**NP_001177104.1 – enoyl-CoA hydratase, mitochondrial, Sus scrofa**

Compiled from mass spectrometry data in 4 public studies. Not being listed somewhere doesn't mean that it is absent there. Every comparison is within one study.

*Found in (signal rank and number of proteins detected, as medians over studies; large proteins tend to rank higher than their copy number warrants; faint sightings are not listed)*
- heart; rank 130 of 1300 (2 studies, 88 to 160)
- skeletal muscle; rank 260 of 1800 (2 studies, 220 to 300)
- skeletal muscle (upper arm); rank 280 of 1600 (1 study)
- skeletal muscle (thigh); rank 320 of 1700 (1 study)
- biceps femoris muscle; rank 270 of 910 (1 study)
- muscle satellite cells; rank 480 of 2700 (1 study)
- triceps brachii muscle; rank 300 of 950 (1 study)
- mandibular alveolar bone; rank 240 of 400 (1 study)
- maxillary alveolar bone; rank 250 of 430 (1 study)

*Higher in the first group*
- differentiated vs proliferating, DMD — satellite cells isolated from skeletal muscle of 3-day-old pigs and expanded in culture — 1.6x (n=4)